GEMIN6 – Gem nuclear organelle associated protein 6, Chlorocebus sabaeus

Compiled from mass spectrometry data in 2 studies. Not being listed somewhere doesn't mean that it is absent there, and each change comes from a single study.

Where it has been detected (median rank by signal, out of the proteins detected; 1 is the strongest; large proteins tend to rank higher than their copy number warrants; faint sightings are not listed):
Vero E6 cells (Chlorocebus sabaeus with Severe acute respiratory syndrome coronavirus 2): rank 3900 of 6100 (1 study)
Vero E6 cells: rank 4000 of 6100 (1 study)
COS-7 cells: rank 5100 of 7900 (1 study)